## Membrane lipid species of wild-type Streptococcus pyogenes M28PF1 grown in THY broth

Wild-type Streptococcus pyogenes of the M28 serotype was grown in Todd-Hewitt broth with yeast extract (THY) to mid-exponential phase. Total lipids were then extracted and separated by normal-phase chromatography before identification by mass spectrometry. In this species the transcriptional repressor FabT controls the type II fatty acid synthesis pathway (FASII), which supplies the acyl chains of membrane lipids.

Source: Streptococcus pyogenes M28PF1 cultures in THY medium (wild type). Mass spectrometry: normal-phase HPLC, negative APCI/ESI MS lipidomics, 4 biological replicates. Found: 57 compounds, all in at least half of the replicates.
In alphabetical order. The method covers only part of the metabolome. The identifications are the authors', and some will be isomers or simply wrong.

- CL 62:1
- CL 62:2
- CL 64:1
- CL 64:2
- CL 64:3
- CL 64:4
- CL 65:2
- CL 66:2
- CL 66:3
- CL 66:4
- CL 68:2
- CL 68:3
- CL 68:4
- CL 70:2
- CL 70:3
- CL 70:4
- DeoxCL 64:2
- DeoxCL 64:3
- DeoxCL 64:4
- DeoxCL 66:3
- DeoxCL 66:4
- DeoxCL 66:5
- DeoxCL 68:3
- DeoxCL 68:4
- DeoxCL 68:5
- DeoxCL 70:3
- DeoxCL 70:4
- DeoxCL 70:5
- DGDG 32:1
- DGDG 32:2
- DGDG 34:1
- DGDG 34:2
- DGDG 36:1
- DGDG 36:2
- MGDG 32:1
- MGDG 32:2
- MGDG 34:1
- MGDG 34:2
- MGDG 34:3
- MGDG 35:1
- MGDG 35:2
- MGDG 36:1
- MGDG 36:2
- MGDG 36:3
- PG 28:0
- PG 30:0
- PG 30:1
- PG 30:2
- PG 32:0
- PG 32:1
- PG 32:2
- PG 33:1
- PG 34:2
- PG 34:3
- PG 36:1
- PG 36:2
- PG 36:3

The species detected fall into the classes expected in a Gram-positive streptococcal membrane: phosphatidylglycerol, cardiolipin, and the glycolipids monoglucosyl- and diglucosyl-diacylglycerol. Chain totals mostly fall between 28 and 36 carbons per diacyl lipid, consistent with 14- to 18-carbon fatty acids. A few odd-chain species, such as PG 33:1 and MGDG 35:1, are also present.